# Plasma lipophilic metabolites in human former versus never smokers aged 40–80

In a US cohort study of chronic obstructive pulmonary disease, the former smokers had quit after at least 20 pack-years of smoking. Their fasting plasma was compared with plasma from never smokers of similar age. Lipophilic metabolites were measured by positive-ion LC-MS.

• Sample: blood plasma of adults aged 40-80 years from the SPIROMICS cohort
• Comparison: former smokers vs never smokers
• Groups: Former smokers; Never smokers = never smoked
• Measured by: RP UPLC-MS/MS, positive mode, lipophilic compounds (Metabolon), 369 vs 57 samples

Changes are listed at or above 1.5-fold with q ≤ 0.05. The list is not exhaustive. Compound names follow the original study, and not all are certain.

Of 191 compounds tested, none was higher and 1 lower in “Former smokers” than in “Never smokers”.

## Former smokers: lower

| Compound | Factor | Consistent replicates | q |
| --- | --- | --- | --- |
| beta-Cryptoxanthin | 1.6× | 278/369 | 0.004 |

Beta-cryptoxanthin, a carotenoid that comes mainly from citrus fruit, stays lower in former smokers. This may reflect lasting differences in diet or oxidative stress, or the lung disease common in this group.